## Free amino acids in aerobically grown wild-type Streptococcus mutans UA159 cells

Streptococcus mutans is a lactic acid-producing oral bacterium and a main cause of dental caries. Oxygen is a stress for it and changes how it forms biofilms. Wild-type UA159 cells were grown with air, harvested in mid-exponential phase, washed and frozen. Free amino acids were then measured by targeted LC-MS/MS.

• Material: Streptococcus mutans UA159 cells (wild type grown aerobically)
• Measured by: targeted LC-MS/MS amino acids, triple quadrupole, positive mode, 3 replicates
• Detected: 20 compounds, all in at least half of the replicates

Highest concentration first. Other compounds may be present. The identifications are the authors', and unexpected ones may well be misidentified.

• Glutamic acid
• Alanine
• Lysine
• Glutamine
• Arginine
• Threonine
• Leucine
• Aspartic acid
• Serine
• Asparagine
• Glycine
• Phenylalanine
• Valine
• Isoleucine
• Methionine
• Proline
• Histidine
• Tryptophan
• Tyrosine
• Ornithine

Glutamic acid is by far the largest share of the free amino acids measured, followed by alanine, lysine and glutamine. This fits the central role of glutamate in bacterial nitrogen metabolism and osmotic balance.